**Bos taurus non-specific serine/threonine protein kinase (DCLK1) [A0A3S5ZPE7]**

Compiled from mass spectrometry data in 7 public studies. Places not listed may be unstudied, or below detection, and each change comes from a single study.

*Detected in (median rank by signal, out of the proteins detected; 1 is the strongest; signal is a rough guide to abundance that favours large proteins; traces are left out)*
- cerebral cortex | rank 180 of 1200 (1 study)
- arcuate nucleus | rank 710 of 4300 (1 study)
- granulosa cells | rank 780 of 4100 (1 study)
- kidney | rank 1800 of 5200 (1 study)
- anterior pituitary | rank 1800 of 3800 (1 study)
- myoblasts | rank 2300 of 4800 (1 study)

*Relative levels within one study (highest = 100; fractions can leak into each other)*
- ovarian medulla decellularized extracellular matrix 100, ovarian cortex decellularized extracellular matrix 85, oviduct decellularized extracellular matrix 61, endometrium decellularized extracellular matrix 25

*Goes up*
- conventional differentiation medium vs undifferentiated myoblasts in myoblast medium, in primary bovine myoblast lines derived from skeletal muscle and expanded in culture: 3.6-fold (n=2)

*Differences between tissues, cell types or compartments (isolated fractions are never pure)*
- endometrium vs oviduct, in Bos taurus decellularized extracellular matrix: 2.4-fold lower (n=10)